Drosophila melanogaster mRpL28 – Large ribosomal subunit protein bL28m [Q9VMX0]

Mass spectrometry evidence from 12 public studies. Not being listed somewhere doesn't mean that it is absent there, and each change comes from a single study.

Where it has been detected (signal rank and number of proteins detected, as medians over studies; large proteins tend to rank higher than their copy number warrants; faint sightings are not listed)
* flight muscle  #480 of 2200 (1 study)
* embryo  #1000 of 1600 (1 study)
* larva  #2000 of 5100 (2 studies, 1900 to 2200)
* whole body  #2000 of 4900 (2 studies, 1600 to 2400)
* prepupa  #2500 of 6900 (1 study)
* testis  #2500 of 5700 (1 study)
* head  #2900 of 5800 (2 studies, 2700 to 3100)

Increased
* P. entomophila infection (6 h) vs uninfected, in dissected guts of adult male Drosophila melanogaster: 2.2× (n=5)
* P. entomophila infection (16 h) vs uninfected, in dissected guts of adult male Drosophila melanogaster: 2.2× (n=5)
* P. entomophila infection (16 h) vs uninfected, in dissected guts of adult female Drosophila melanogaster: 3.9× (n=5)
* Fl(2)d knockdown vs lacZ control knockdown, in Drosophila S2R+ cells: 1.8× (n=4)

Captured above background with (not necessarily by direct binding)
* Vasa-GFP pull-down vs GFP alone, in anti-GFP pull-downs from ovaries of transgenic Drosophila melanogaster flies: quantified only in Vasa (n=3)

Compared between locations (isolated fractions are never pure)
* jump muscle vs flight muscle, in Drosophila melanogaster: 2.9× lower (n=2)